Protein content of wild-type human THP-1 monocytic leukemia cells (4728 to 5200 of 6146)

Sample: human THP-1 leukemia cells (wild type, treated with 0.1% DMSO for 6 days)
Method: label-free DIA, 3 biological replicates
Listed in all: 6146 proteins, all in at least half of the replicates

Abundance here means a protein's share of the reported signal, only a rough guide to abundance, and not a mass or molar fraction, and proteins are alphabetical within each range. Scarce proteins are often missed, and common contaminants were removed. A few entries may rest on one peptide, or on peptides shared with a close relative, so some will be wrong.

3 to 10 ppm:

| gene | description |
| --- | --- |
| AANAT | Serotonin N-acetyltransferase |
| AATF | Protein AATF |
| ABI2 | Abl interactor 2 |
| ACAP1 | Arf-GAP with coiled-coil, ANK repeat and PH domain-containing protein 1 |
| ACBD5 | Acyl-CoA-binding domain-containing protein 5 |
| ACSL5 | Long-chain-fatty-acid--CoA ligase 5 |
| ACTA1 | Actin, alpha skeletal muscle |
| ADAM17 | Disintegrin and metalloproteinase domain-containing protein 17 |
| ADAM2 | Disintegrin and metalloproteinase domain-containing protein 2 |
| ADCY7 | Adenylate cyclase type 7 |
| AGPAT2 | 1-acyl-sn-glycerol-3-phosphate acyltransferase beta |
| AIDA | Axin interactor, dorsalization-associated protein |
| AKAP13 | A-kinase anchor protein 13 |
| AKR1C1 | Aldo-keto reductase family 1 member C1 |
| AKR1C2 | Aldo-keto reductase family 1 member C2 |
| ALDH4A1 | Delta-1-pyrroline-5-carboxylate dehydrogenase, mitochondrial |
| ALG13 | UDP-N-acetylglucosamine transferase subunit ALG13 |
| ALG14 | UDP-N-acetylglucosamine transferase subunit ALG14 |
| ALG2 | Alpha-1,3/1,6-mannosyltransferase ALG2 |
| ALKBH3 | Alpha-ketoglutarate-dependent dioxygenase alkB homolog 3 |
| ALKBH6 | Probable RNA/DNA demethylase ALKBH6 |
| ANGPT2 | Angiopoietin-2 |
| ANKRD13A | Ankyrin repeat domain-containing protein 13A |
| ANKRD27 | Ankyrin repeat domain-containing protein 27 |
| AP1G2 | AP-1 complex subunit gamma-like 2 |
| AP3B2 | AP-3 complex subunit beta-2 |
| APH1B | Gamma-secretase subunit APH-1B |
| ARHGAP26 | Rho GTPase-activating protein 26 |
| ARMC1 | Armadillo repeat-containing protein 1 |
| ARSA | Arylsulfatase A |
| ASB12 | Ankyrin repeat and SOCS box protein 12 |
| ASCC2 | Activating signal cointegrator 1 complex subunit 2 |
| ASDURF | ASNSD1 upstream open reading frame protein |
| ATF6B | Cyclic AMP-dependent transcription factor ATF-6 beta |
| ATG101 | Autophagy-related protein 101 |
| ATM | Serine-protein kinase ATM |
| ATP1A3 | Sodium/potassium-transporting ATPase subunit alpha-3 |
| ATP1B1 | Sodium/potassium-transporting ATPase subunit beta-1 |
| ATP2C1 | Calcium-transporting ATPase type 2C member 1 |
| ATP5PF | ATP synthase peripheral stalk subunit F6, mitochondrial |
| ATP6V1G2 | V-type proton ATPase subunit G 2 |
| ATRIP | ATR-interacting protein |
| AURKA | Aurora kinase A |
| AURKB | Aurora kinase B |
| AZI2 | 5-azacytidine-induced protein 2 |
| BAG4 | BAG family molecular chaperone regulator 4 |
| BCL9L | B-cell CLL/lymphoma 9-like protein |
| BCOR | BCL-6 corepressor |
| BEND4 | BEN domain-containing protein 4 |
| BEST1 | Bestrophin-1 |
| BET1 | BET1 homolog |
| C14orf93 | Uncharacterized protein C14orf93 |
| C17orf75 | Protein Njmu-R1 |
| C1D | Nuclear nucleic acid-binding protein C1D |
| C1QTNF4 | Complement C1q tumor necrosis factor-related protein 4 |
| C2orf76 | UPF0538 protein C2orf76 |
| C3orf38 | Uncharacterized protein C3orf38 |
| CAAP1 | Caspase activity and apoptosis inhibitor 1 |
| CALCR | Calcitonin receptor |
| CALN1 | Calcium-binding protein 8 |
| CANT1 | Soluble calcium-activated nucleotidase 1 |
| CARD16 | Caspase recruitment domain-containing protein 16 |
| CBR4 | 3-oxoacyl-[acyl-carrier-protein] reductase |
| CCND3 | G1/S-specific cyclin-D3 |
| CD55 | Complement decay-accelerating factor |
| CD93 | Complement component C1q receptor |
| CDCA7 | Cell division cycle-associated protein 7 |
| CDH13 | Cadherin-13 |
| CDR2L | Cerebellar degeneration-related protein 2-like |
| CEBPE | CCAAT/enhancer-binding protein epsilon |
| CEBPG | CCAAT/enhancer-binding protein gamma |
| CEP164 | Centrosomal protein of 164 kDa |
| CEP85 | Centrosomal protein of 85 kDa |
| CHL1 | Neural cell adhesion molecule L1-like protein |
| CHML | Rab proteins geranylgeranyltransferase component A 2 |
| CHRM5 | Muscarinic acetylcholine receptor M5 |
| CHSY1 | Chondroitin sulfate synthase 1 |
| CIR1 | Corepressor interacting with RBPJ 1 |
| CLBA1 | Uncharacterized protein CLBA1 |
| CLTB | Clathrin light chain B |
| CMC4 | Cx9C motif-containing protein 4 |
| COA5 | Cytochrome c oxidase assembly factor 5 |
| COA6 | Cytochrome c oxidase assembly factor 6 homolog |
| COL13A1 | Collagen alpha-1(XIII) chain |
| COL23A1 | Collagen alpha-1(XXIII) chain |
| COQ3 | Ubiquinone biosynthesis O-methyltransferase, mitochondrial |
| COQ9 | Ubiquinone biosynthesis protein COQ9, mitochondrial |
| CORO2A | Coronin-2A |
| COX11 | Cytochrome c oxidase assembly protein COX11, mitochondrial |
| COX7A2 | Cytochrome c oxidase subunit 7A2, mitochondrial |
| CRACR2A | EF-hand calcium-binding domain-containing protein 4B |
| CRCT1 | Cysteine-rich C-terminal protein 1 |
| CRIM1 | Cysteine-rich motor neuron 1 protein |
| CTBS | Di-N-acetylchitobiase |
| CTNNA1 | Catenin alpha-1 |
| CXCR2 | C-X-C chemokine receptor type 2 |
| CYP1A2 | Cytochrome P450 1A2 |
| CYP2S1 | Cytochrome P450 2S1 |
| DCAF6 | DDB1- and CUL4-associated factor 6 |
| DCUN1D2 | DCN1-like protein 2 |
| DDIT3 |  |
| DDX31 | ATP-dependent DNA helicase DDX31 |
| DEFB118 | Defensin beta 118 |
| DENND10 | DENN domain-containing protein 10 |
| DHRS4 | Dehydrogenase/reductase SDR family member 4 |
| DIO1 | Type I iodothyronine deiodinase |
| DLG1 | Disks large homolog 1 |
| DNAJA4 | DnaJ homolog subfamily A member 4 |
| DNAJB3 | DnaJ homolog subfamily B member 3 |
| DOCK6 | Dedicator of cytokinesis protein 6 |
| DOK1 | Docking protein 1 |
| DOP1B | Protein DOP1B |
| DPPA5 | Developmental pluripotency-associated 5 protein |
| DRC1 | Dynein regulatory complex protein 1 |
| DRC3 | Dynein regulatory complex subunit 3 |
| DSCC1 | Sister chromatid cohesion protein DCC1 |
| DUSP10 | Dual specificity protein phosphatase 10 |
| DYSF | Dysferlin |
| EIF1 | Eukaryotic translation initiation factor 1 |
| EIF4EBP1 | Eukaryotic translation initiation factor 4E-binding protein 1 |
| ELP4 | Elongator complex protein 4 |
| EMC4 | ER membrane protein complex subunit 4 |
| EMSY | BRCA2-interacting transcriptional repressor EMSY |
| ENPEP | Glutamyl aminopeptidase |
| EOGT | EGF domain-specific O-linked N-acetylglucosamine transferase |
| ERICH5 | Glutamate-rich protein 5 |
| ESF1 | ESF1 homolog |
| ETV3 | ETS translocation variant 3 |
| EVI2B | Protein EVI2B |
| EXOSC5 | Exosome complex component RRP46 |
| F9 | Coagulation factor IX |
| FAAP24 | Fanconi anemia core complex-associated protein 24 |
| FABP6 | Gastrotropin |
| FADS2B | Putative fatty acid desaturase 2-like protein FADS2B |
| FAM234A | Protein FAM234A |
| FBXO28 | F-box only protein 28 |
| FCHO1 | F-BAR domain only protein 1 |
| FCRL2 | Fc receptor-like protein 2 |
| FGF3 | Fibroblast growth factor 3 |
| FHL3 | Four and a half LIM domains protein 3 |
| FIG4 | Polyphosphoinositide phosphatase |
| FITM1 | Fat storage-inducing transmembrane protein 1 |
| FKBP2 | Peptidyl-prolyl cis-trans isomerase FKBP2 |
| FKRP | Ribitol 5-phosphate transferase FKRP |
| FLOT1 | Flotillin-1 |
| FNBP4 | Formin-binding protein 4 |
| FOSL2 | Fos-related antigen 2 |
| FUT4 | Alpha-(1,3)-fucosyltransferase 4 |
| FYCO1 | FYVE and coiled-coil domain-containing protein 1 |
| GALNS | N-acetylgalactosamine-6-sulfatase |
| GALNT1 | Polypeptide N-acetylgalactosaminyltransferase 1 |
| GALNT13 | Polypeptide N-acetylgalactosaminyltransferase 13 |
| GAS7 | Growth arrest-specific protein 7 |
| GEMIN8 | Gem-associated protein 8 |
| GJB2 | Gap junction beta-2 protein |
| GLE1 | mRNA export factor GLE1 |
| GNL3L | Guanine nucleotide-binding protein-like 3-like protein |
| GOLGA7 | Golgin subfamily A member 7 |
| GPAT4 | Glycerol-3-phosphate acyltransferase 4 |
| GPR75 | Probable G-protein coupled receptor 75 |
| GPRASP2 | G-protein coupled receptor-associated sorting protein 2 |
| GRIK4 | Glutamate receptor ionotropic, kainate 4 |
| GRIN2D | Glutamate receptor ionotropic, NMDA 2D |
| GRIN3B | Glutamate receptor ionotropic, NMDA 3B |
| GRK6 | G protein-coupled receptor kinase 6 |
| GSTM4 | Glutathione S-transferase Mu 4 |
| GTSE1 | G2 and S phase-expressed protein 1 |
| H2AP | Huntingtin-interacting protein M |
| HECTD1 | E3 ubiquitin-protein ligase HECTD1 |
| HEG1 | Protein HEG homolog 1 |
| HIF3A | Hypoxia-inducible factor 3-alpha |
| HIRA | Protein HIRA |
| HLA-DPA1 | HLA class II histocompatibility antigen, DP alpha 1 chain |
| HLCS | Biotin--protein ligase |
| HRC | Sarcoplasmic reticulum histidine-rich calcium-binding protein |
| HTRA2 | Serine protease HTRA2, mitochondrial |
| HYI | Putative hydroxypyruvate isomerase |
| IFNGR1 | Interferon gamma receptor 1 |
| IGFBP2 | Insulin-like growth factor-binding protein 2 |
| IGSF11 | Immunoglobulin superfamily member 11 |
| IGSF22 | Immunoglobulin superfamily member 22 |
| IGSF8 | Immunoglobulin superfamily member 8 |
| IL10RB | Interleukin-10 receptor subunit beta |
| IL17RD | Interleukin-17 receptor D |
| INCENP | Inner centromere protein |
| INTS11 | Integrator complex subunit 11 |
| IQCK | IQ domain-containing protein K |
| IRF3 | Interferon regulatory factor 3 |
| ITCH | E3 ubiquitin-protein ligase Itchy homolog |
| ITGAV | Integrin alpha-V |
| ITPRID2 | Protein ITPRID2 |
| KANSL3 | KAT8 regulatory NSL complex subunit 3 |
| KATNA1 | Katanin p60 ATPase-containing subunit A1 |
| KCNK18 | Potassium channel subfamily K member 18 |
| KDM2A | Lysine-specific demethylase 2A |
| KDM5B | Lysine-specific demethylase 5B |
| KDM5C | Lysine-specific demethylase 5C |
| KIAA0087 | Uncharacterized protein KIAA0087 |
| KIF20A | Kinesin-like protein KIF20A |
| KIFAP3 | Kinesin-associated protein 3 |
| KLF16 | Krueppel-like factor 16 |
| KLHL26 | Kelch-like protein 26 |
| L3MBTL3 | Lethal(3)malignant brain tumor-like protein 3 |
| LAS1L | Ribosomal biogenesis protein LAS1L |
| LAT2 | Linker for activation of T-cells family member 2 |
| LDB1 | LIM domain-binding protein 1 |
| LDLR | Low-density lipoprotein receptor |
| LINC01553 | Putative uncharacterized protein encoded by LINC01553 |
| LINC02912 | Putative protein encoded by LINC02912 |
| LLGL1 | Lethal(2) giant larvae protein homolog 1 |
| LMTK3 | Serine/threonine-protein kinase LMTK3 |
| LONP2 | Lon protease homolog 2, peroxisomal |
| LPO | Lactoperoxidase |
| LRRC42 | Leucine-rich repeat-containing protein 42 |
| LRTM2 | Leucine-rich repeat and transmembrane domain-containing protein 2 |
| MACO1 | Macoilin |
| MAD2L1BP | MAD2L1-binding protein |
| MAN1A2 | Mannosyl-oligosaccharide 1,2-alpha-mannosidase IB |
| MAN2C1 | Alpha-mannosidase 2C1 |
| MAP2K5 | Dual specificity mitogen-activated protein kinase kinase 5 |
| MAP3K7 | Mitogen-activated protein kinase kinase kinase 7 |
| MAPK7 | Mitogen-activated protein kinase 7 |
| MAPKAPK2 | MAP kinase-activated protein kinase 2 |
| MBD3L1 | Methyl-CpG-binding domain protein 3-like 1 |
| MBOAT1 | Membrane-bound glycerophospholipid O-acyltransferase 1 |
| MCRIP2 | MAPK regulated corepressor interacting protein 2 |
| MDP1 | Magnesium-dependent phosphatase 1 |
| MED12 | Mediator of RNA polymerase II transcription subunit 12 |
| MED14 | Mediator of RNA polymerase II transcription subunit 14 |
| MELTF | Melanotransferrin |
| METTL17 | Ribosome assembly protein METTL17, mitochondrial |
| MFSD8 | Major facilitator superfamily domain-containing protein 8 |
| MGA | MAX gene-associated protein |
| MGRN1 | E3 ubiquitin-protein ligase MGRN1 |
| MIB1 | E3 ubiquitin-protein ligase MIB1 |
| MICU2 | Calcium uptake protein 2, mitochondrial |
| MOSPD2 | Motile sperm domain-containing protein 2 |
| MRPL50 | Large ribosomal subunit protein mL50 |
| MRPL54 | Large ribosomal subunit protein mL54 |
| MRTFA | Myocardin-related transcription factor A |
| MUL1 | Mitochondrial ubiquitin ligase activator of NFKB 1 |
| MUS81 | Structure-specific endonuclease subunit MUS81 |
| MVK | Mevalonate kinase |
| MYEF2 | Myelin expression factor 2 |
| MYL10 | Myosin regulatory light chain 10 |
| MYL6B | Myosin light chain 6B |
| MYO19 | Unconventional myosin-XIX |
| MYO1C | Unconventional myosin-Ic |
| NAA30 | N-alpha-acetyltransferase 30 |
| NAA40 | N-alpha-acetyltransferase 40 |
| NAGA | Alpha-N-acetylgalactosaminidase |
| NARS2 | Asparaginyl-tRNA synthetase |
| NBN | Nibrin |
| NCKAP5L | Nck-associated protein 5-like |
| NCOA6 | Nuclear receptor coactivator 6 |
| NDUFAF7 | Protein arginine methyltransferase NDUFAF7, mitochondrial |
| NEK3 | Serine/threonine-protein kinase Nek3 |
| NEK7 | Serine/threonine-protein kinase Nek7 |
| NFIC | Nuclear factor 1 C-type |
| NFX1 | Transcriptional repressor NF-X1 |
| NME7 | Nucleoside diphosphate kinase homolog 7 |
| NMI | N-myc-interactor |
| NOL4L | Nucleolar protein 4-like |
| NOMO1 | BOS complex subunit NOMO1 |
| NOSTRIN | Nostrin |
| NOTCH1 | Neurogenic locus notch homolog protein 1 |
| NR1H2 | Oxysterols receptor LXR-beta |
| NR2C2 | Nuclear receptor subfamily 2 group C member 2 |
| NSD3 | Histone-lysine N-methyltransferase NSD3 |
| NSMCE3 | Non-structural maintenance of chromosomes element 3 homolog |
| NT5DC1 | 5'-nucleotidase domain-containing protein 1 |
| NUDT18 | 8-oxo-dGDP phosphatase NUDT18 |
| NUP42 | Nucleoporin NUP42 |
| NUTM2F | NUT family member 2F |
| OGFOD2 | 2-oxoglutarate and iron-dependent oxygenase domain-containing protein 2 |
| OPLAH | 5-oxoprolinase |
| OR13C4 | Olfactory receptor 13C4 |
| OR2A2 | Olfactory receptor 2A2 |
| OR4P4 | Olfactory receptor 4P4 |
| OSBPL5 | Oxysterol-binding protein-related protein 5 |
| OVCA2 | Esterase OVCA2 |
| P2RX7 | P2X purinoceptor 7 |
| PADI2 | Protein-arginine deiminase type-2 |
| PAK4 | Serine/threonine-protein kinase PAK 4 |
| PC | Pyruvate carboxylase, mitochondrial |
| PCDHAC1 | Protocadherin alpha-C1 |
| PCYT1B | Choline-phosphate cytidylyltransferase B |
| PDE1B | Dual specificity calcium/calmodulin-dependent 3',5'-cyclic nucleotide phosphodiesterase 1B |
| PDE4D | 3',5'-cyclic-AMP phosphodiesterase 4D |
| PDE6D | Retinal rod rhodopsin-sensitive cGMP 3',5'-cyclic phosphodiesterase subunit delta |
| PDSS2 | All trans-polyprenyl-diphosphate synthase PDSS2 |
| PEX19 | Peroxisomal biogenesis factor 19 |
| PEX26 | Peroxisome assembly protein 26 |
| PHF21A | PHD finger protein 21A |
| PHF23 | PHD finger protein 23 |
| PIK3R2 | Phosphatidylinositol 3-kinase regulatory subunit beta |
| PLCB3 | 1-phosphatidylinositol 4,5-bisphosphate phosphodiesterase beta-3 |
| PLEKHM2 | Pleckstrin homology domain-containing family M member 2 |
| PLK1 | Serine/threonine-protein kinase PLK1 |
| PNISR | Arginine/serine-rich protein PNISR |
| PNO1 | RNA-binding protein PNO1 |
| PNPLA6 | Patatin-like phospholipase domain-containing protein 6 |
| POFUT2 | GDP-fucose protein O-fucosyltransferase 2 |
| POLG | DNA polymerase subunit gamma-1 |
| POLR3K | DNA-directed RNA polymerase III subunit RPC10 |
| POP4 | Ribonuclease P protein subunit p29 |
| POU4F1 | POU domain, class 4, transcription factor 1 |
| PPARGC1B | Peroxisome proliferator-activated receptor gamma coactivator 1-beta |
| PPFIA1 | Liprin-alpha-1 |
| PPFIBP1 | Liprin-beta-1 |
| PPP1R13L | RelA-associated inhibitor |
| PPP1R1A | Protein phosphatase 1 regulatory subunit 1A |
| PRLH | Prolactin-releasing peptide |
| PRMT9 | Protein arginine N-methyltransferase 9 |
| PROZ | Vitamin K-dependent protein Z |
| PRR32 | Proline-rich protein 32 |
| PRRC2B | Protein PRRC2B |
| PRSS42P | Putative serine protease 42 |
| PSTPIP1 | Proline-serine-threonine phosphatase-interacting protein 1 |
| PTGES | Prostaglandin E synthase |
| PTPN2 | Tyrosine-protein phosphatase non-receptor type 2 |
| PUDP | Pseudouridine-5'-phosphatase |
| RAB11FIP4 | Rab11 family-interacting protein 4 |
| RAB23 | Ras-related protein Rab-23 |
| RAB3C | Ras-related protein Rab-3C |
| RAVER2 | Ribonucleoprotein PTB-binding 2 |
| RBM41 | RNA-binding protein 41 |
| RBM45 | RNA-binding protein 45 |
| RCOR3 | REST corepressor 3 |
| RENBP | N-acylglucosamine 2-epimerase |
| RLIG1 | RNA ligase 1 |
| RNASE4 | Ribonuclease 4 |
| RNASEL | 2-5A-dependent ribonuclease |
| RNF170 | E3 ubiquitin-protein ligase RNF170 |
| RNF220 | E3 ubiquitin-protein ligase RNF220 |
| RNF31 | E3 ubiquitin-protein ligase RNF31 |
| RPS6KA3 | Ribosomal protein S6 kinase alpha-3 |
| RPS6KA4 | Ribosomal protein S6 kinase alpha-4 |
| S100A10 | Protein S100-A10 |
| SCAP | Sterol regulatory element-binding protein cleavage-activating protein |
| SCARB2 | Lysosome membrane protein 2 |
| SCFD2 | Sec1 family domain-containing protein 2 |
| SCML2 | Sex comb on midleg-like protein 2 |
| SDCBP | Syntenin-1 |
| SDR39U1 | Epimerase family protein SDR39U1 |
| SEC14L1 | SEC14-like protein 1 |
| SELENOH | Selenoprotein H |
| SEPTIN8 | Septin-8 |
| SETD1A | Histone-lysine N-methyltransferase SETD1A |
| SEZ6L2 | Seizure 6-like protein 2 |
| SFMBT2 | Scm-like with four MBT domains protein 2 |
| SGK3 | Serine/threonine-protein kinase Sgk3 |
| SH2B1 | SH2B adapter protein 1 |
| SH2B2 | SH2B adapter protein 2 |
| SH2D4A | SH2 domain-containing protein 4A |
| SIRT1 | NAD-dependent protein deacetylase sirtuin-1 |
| SLC11A2 | Natural resistance-associated macrophage protein 2 |
| SLC26A6 | Solute carrier family 26 member 6 |
| SLC2A3 | Solute carrier family 2, facilitated glucose transporter member 3 |
| SLC2A7 | Solute carrier family 2, facilitated glucose transporter member 7 |
| SLC30A9 | Proton-coupled zinc antiporter SLC30A9, mitochondrial |
| SLC35A1 | CMP-sialic acid transporter |
| SLC4A7 | Sodium bicarbonate cotransporter 3 |
| SLC8B1 | Mitochondrial sodium/calcium exchanger protein |
| SLF1 | SMC5-SMC6 complex localization factor protein 1 |
| SLU7 | Pre-mRNA-splicing factor SLU7 |
| SMARCAL1 | SWI/SNF-related matrix-associated actin-dependent regulator of chromatin subfamily A-like protein 1 |
| SNX9 | Sorting nexin-9 |
| SORBS3 | Vinexin |
| SP110 | Sp110 nuclear body protein |
| SP9 | Transcription factor Sp9 |
| SPATA31C2 | Spermatogenesis-associated protein 31C2 |
| SPATC1L | Speriolin-like protein |
| SPATS2 | Spermatogenesis-associated serine-rich protein 2 |
| SPATS2L | SPATS2-like protein |
| SPG7 | Mitochondrial inner membrane m-AAA protease component paraplegin |
| SPNS3 | Protein spinster homolog 3 |
| SQSTM1 | Sequestosome-1 |
| SRCAP | Helicase SRCAP |
| SREK1IP1 | Protein SREK1IP1 |
| SRF | Serum response factor |
| SRL | Sarcalumenin |
| STAM2 | Signal transducing adapter molecule 2 |
| STAT5A | Signal transducer and activator of transcription 5A |
| STBD1 | Starch-binding domain-containing protein 1 |
| STEAP3 | Metalloreductase STEAP3 |
| STK32C | Serine/threonine-protein kinase 32C |
| STK38 | Serine/threonine-protein kinase 38 |
| STRIP2 | Striatin-interacting protein 2 |
| STX10 | Syntaxin-10 |
| SUGP1 | SURP and G-patch domain-containing protein 1 |
| SUPT20HL1 | Transcription factor SPT20 homolog-like 1 |
| SVIL | Supervillin |
| SYNRG | Synergin gamma |
| SYTL1 | Synaptotagmin-like protein 1 |
| TAB2 | TGF-beta-activated kinase 1 and MAP3K7-binding protein 2 |
| TBC1D10A | TBC1 domain family member 10A |
| TBPL1 | TATA box-binding protein-like 1 |
| TBXAS1 | Thromboxane-A synthase |
| TCF20 | Transcription factor 20 |
| TDP1 | Tyrosyl-DNA phosphodiesterase 1 |
| TEC | Tyrosine-protein kinase Tec |
| TFAP4 | Transcription factor AP-4 |
| TGFB1 | Transforming growth factor beta-1 proprotein |
| TGFBRAP1 | Transforming growth factor-beta receptor-associated protein 1 |
| THAP4 | Peroxynitrite isomerase THAP4 |
| TIMP2 | Metalloproteinase inhibitor 2 |
| TMBIM6 | Bax inhibitor 1 |
| TMEM120B | Transmembrane protein 120B |
| TMEM128 | Transmembrane protein 128 |
| TMEM192 | Transmembrane protein 192 |
| TMEM259 | Membralin |
| TMEM50B | Transmembrane protein 50B |
| TMEM63B | Mechanosensitive cation channel TMEM63B |
| TNFRSF11A | Tumor necrosis factor receptor superfamily member 11A |
| TNIP1 | TNFAIP3-interacting protein 1 |
| TNR | Tenascin-R |
| TNRC6B | Trinucleotide repeat-containing gene 6B protein |
| TNS1 | Tensin-1 |
| TOP3B | DNA topoisomerase 3-beta-1 |
| TOR1AIP2 |  |
| TP53I11 | Tumor protein p53-inducible protein 11 |
| TPGS2 | Tubulin polyglutamylase complex subunit 2 |
| TRADD | Tumor necrosis factor receptor type 1-associated DEATH domain protein |
| TRAJ17 |  |
| TRAPPC12 | Trafficking protein particle complex subunit 12 |
| TRAPPC8 | Trafficking protein particle complex subunit 8 |
| TRERF1 | Transcriptional-regulating factor 1 |
| TRIM26 | Tripartite motif-containing protein 26 |
| TRIM6 | Tripartite motif-containing protein 6 |
| TRIT1 | tRNA dimethylallyltransferase |
| TRMT10A | tRNA methyltransferase 10 homolog A |
| TSEN2 | tRNA-splicing endonuclease subunit Sen2 |
| TUBB1 | Tubulin beta-1 chain |
| TYW3 | tRNA wybutosine-synthesizing protein 3 homolog |
| UBAC1 | Ubiquitin-associated domain-containing protein 1 |
| UGGT2 | UDP-glucose:glycoprotein glucosyltransferase 2 |
| UNG | Uracil-DNA glycosylase |
| USF2 | Upstream stimulatory factor 2 |
| USP32 | Ubiquitin carboxyl-terminal hydrolase 32 |
| USP34 | Ubiquitin carboxyl-terminal hydrolase 34 |
| USP40 | Ubiquitin carboxyl-terminal hydrolase 40 |
| VIPAS39 | Spermatogenesis-defective protein 39 homolog |
| VPS26C | Vacuolar protein sorting-associated protein 26C |
| VPS39 | Vam6/Vps39-like protein |
| VPS53 | Vacuolar protein sorting-associated protein 53 homolog |
| VPS72 | Vacuolar protein sorting-associated protein 72 homolog |
| WBP4 | WW domain-binding protein 4 |
| WDR37 | WD repeat-containing protein 37 |
| WDR44 | WD repeat-containing protein 44 |
| WDR81 | WD repeat-containing protein 81 |
| WNT3A | Protein Wnt-3a |
| WT1 | Wilms tumor protein |
| WWP2 | NEDD4-like E3 ubiquitin-protein ligase WWP2 |
| XAF1 | XIAP-associated factor 1 |
| XKR9 | XK-related protein 9 |
| XXYLT1 | Xyloside xylosyltransferase 1 |
| ZBTB4 | Zinc finger and BTB domain-containing protein 4 |
| ZDHHC13 | Palmitoyltransferase ZDHHC13 |
| ZFP37 | Zinc finger protein 37 homolog |
| ZFP90 | Zinc finger protein 90 homolog |
| ZFYVE16 | Zinc finger FYVE domain-containing protein 16 |
| ZFYVE19 | Abscission/NoCut checkpoint regulator |
| ZNF234 | Zinc finger protein 234 |
| ZNF316 | Zinc finger protein 316 |
| ZNF460 | Zinc finger protein 460 |
| ZNF512B | Zinc finger protein 512B |
| ZNF578 | Zinc finger protein 578 |
| ZNF581 | Zinc finger protein 581 |
| ZNF627 | Zinc finger protein 627 |
| ZNF780A | Zinc finger protein 780A |
| ZNF833P | Putative zinc finger protein 833 |
| ZZEF1 | Zinc finger ZZ-type and EF-hand domain-containing protein 1 |